Capric acid

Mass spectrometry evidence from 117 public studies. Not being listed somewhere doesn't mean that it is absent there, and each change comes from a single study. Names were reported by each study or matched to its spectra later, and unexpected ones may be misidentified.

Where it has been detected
blood plasma (Homo sapiens): 16 studies
blood serum (Mus musculus): 10 studies
blood serum (Homo sapiens): 9 studies
liver (Mus musculus): 7 studies
cultured cells (Escherichia coli): 5 studies
blood plasma (Mus musculus): 5 studies
feces (Homo sapiens): 4 studies
bone marrow-derived macrophages (Mus musculus): 4 studies
kidney (Mus musculus): 3 studies
skeletal muscle (Mus musculus): 3 studies
feces (Mus musculus): 3 studies
head (Drosophila melanogaster): 2 studies
cerebrospinal fluid (Homo sapiens): 2 studies
platelets (Homo sapiens): 2 studies
A375 cells (Homo sapiens): 2 studies
basal ganglia (Mus musculus): 2 studies
cerebellum (Mus musculus): 2 studies
cerebral cortex (Mus musculus): 2 studies
hippocampus (Mus musculus): 2 studies
hypothalamus (Mus musculus): 2 studies
medulla (Mus musculus): 2 studies
midbrain (Mus musculus): 2 studies
olfactory bulb (Mus musculus): 2 studies
pons (Mus musculus): 2 studies
thalamus (Mus musculus): 2 studies
heart (Mus musculus): 2 studies
brain (Mus musculus): 2 studies
liver (Rattus norvegicus): 2 studies
feces (microbial community with Homo sapiens): 2 studies
cultured cells (Acinetobacter johnsonii): 1 study
cultured cells (Acinetobacter radioresistens): 1 study
leaf (Arabidopsis thaliana): 1 study
cultured cells (Auxenochlorella protothecoides): 1 study
blood serum (Bos indicus): 1 study
cultured cells (Breviolum minutum): 1 study
duodenum (Canis lupus familiaris): 1 study
ileum (Canis lupus familiaris): 1 study
colon (Canis lupus familiaris): 1 study
rectum (Canis lupus familiaris): 1 study
cultured cells (Chlamydomonas reinhardtii): 1 study
larva (Danio rerio): 1 study
whole body (Drosophila melanogaster): 1 study
cultured cells (Eggerthella lenta): 1 study
feces (Felis catus): 1 study
cultured cells (Fusobacterium nucleatum): 1 study
MDA-MB-468 cells (Homo sapiens): 1 study
saliva (Homo sapiens): 1 study
urine (Homo sapiens): 1 study
PC-3 cells (Homo sapiens): 1 study
breast milk (Homo sapiens): 1 study
fibroblasts (Homo sapiens): 1 study
jejunum lumen (Homo sapiens): 1 study
liver (Homo sapiens): 1 study
induced neurons (Homo sapiens): 1 study
thyroid (Homo sapiens): 1 study
hPSC-derived Schwann cells (Homo sapiens): 1 study
amniotic fluid (Homo sapiens): 1 study
colorectal cancer cells (Homo sapiens): 1 study
CD8 CAR-T cells (Homo sapiens): 1 study
U2OS cells (Homo sapiens): 1 study
HEK293 cells (Homo sapiens): 1 study
blood (Homo sapiens): 1 study
A375-VR cells (Homo sapiens): 1 study
red blood cells (Homo sapiens): 1 study
liver (Macaca fascicularis): 1 study
blood serum (Macaca fascicularis): 1 study
hepatic portal vein serum (Macaca fascicularis): 1 study
blood plasma (Mirounga angustirostris): 1 study
lung (Mus musculus): 1 study
blood serum (Mus musculus with Pseudomonas aeruginosa): 1 study
cecal contents (Mus musculus with Clostridium sporogenes): 1 study
feces (Mus musculus with Clostridium sporogenes): 1 study
urine (Mus musculus): 1 study
soft tissue sarcoma (Mus musculus): 1 study
cecal contents (Mus musculus with Bacteroides thetaiotaomicron with Clostridium sporogenes with Escherichia coli): 1 study
cecal contents (Mus musculus with Bacteroides thetaiotaomicron with Clostridium sporogenes with Escherichia coli with Clostridioides difficile): 1 study
duodenum (Mus musculus): 1 study
colon (Mus musculus): 1 study
spleen (Mus musculus): 1 study
heart ventricle (Mus musculus): 1 study
subcutaneous adipose tissue (Mus musculus): 1 study
blood CD8+ T cells (Mus musculus): 1 study
spleen and lymph node CD8+ T cells (Mus musculus): 1 study
blood (Mus musculus): 1 study
CAR-T cells (Mus musculus): 1 study
CD8 CAR-T cells (Mus musculus): 1 study
feces (Mus musculus with Limosilactobacillus reuteri): 1 study
cecal contents (Mus musculus): 1 study
whole plant (Oryza sativa): 1 study
cultured cells (Porphyromonas gingivalis): 1 study
duodenum (Rattus norvegicus): 1 study
ileum (Rattus norvegicus): 1 study
heart (Rattus norvegicus): 1 study
blood serum (Rattus norvegicus): 1 study
H9c2 cells (Rattus norvegicus): 1 study
cultured cells (Salmonella enterica): 1 study
feces (Sus scrofa): 1 study
feces (Sus scrofa with Escherichia coli): 1 study
cultured cells (Symbiodinium microadriaticum): 1 study
feces (microbial community with Canis lupus familiaris): 1 study
feces (microbial community with Mus musculus): 1 study
stool culture (microbial community): 1 study

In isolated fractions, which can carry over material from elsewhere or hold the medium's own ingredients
skeletal muscle, mitochondrial matrix (Mus musculus): 2 studies
skeletal muscle, extramitochondrial buffer (Mus musculus): 2 studies
cultured cells, culture medium (Acinetobacter johnsonii): 1 study
cultured cells, culture medium (Acinetobacter radioresistens): 1 study
leaf, apoplastic fluid (Arabidopsis thaliana): 1 study
skeletal muscle, mitochondria (Mus musculus): 1 study
reactor water, culture medium (microbial community): 1 study

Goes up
blood plasma of healthy adult volunteers | day 9 (after antibiotics and bowel purge) vs baseline, on enteral nutrition diet | 13-fold (n=10)
blood plasma of healthy adult volunteers | day 15 (recovery after antibiotics and bowel purge) vs baseline, on enteral nutrition diet | 3.1-fold (n=10)
blood plasma of healthy adult volunteers | enteral nutrition diet vs omnivore diet, day 5 | 3.3-fold (n=9)
stool of healthy adult volunteers | exclusive enteral nutrition diet vs omnivore diet | 10-fold (n=10)
Schwann cells derived from human pluripotent stem cells | bupropion vs no drug, both in 30 mM glucose | 1.7-fold (n=4)

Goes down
serum of male student race-walking athletes | 3 h recovery after race walk vs before race walk | 2.8-fold (n=19)
feces of adult C57BL/6 mice | specific-pathogen-free microbiota vs germ-free | 2.4-fold (n=6)
donated human platelet concentrates in plasma | 4 °C with agitation vs 22 °C with agitation, day 14 of storage | 1.5-fold (n=8)
donated human platelet concentrates in plasma | 4 °C without agitation vs 22 °C with agitation, day 14 of storage | 1.6-fold (n=8)
spleen of mice | 10 Gy irradiation vs not irradiated, both iron-infused | 1.6-fold (n=5)
rice Oryza sativa Japonica cultivar Taipei 309 plants carrying the Xa21 transgene | PXO99 lacking raxST infection vs mock, in plants with Xa21 | 2.2-fold (n=6)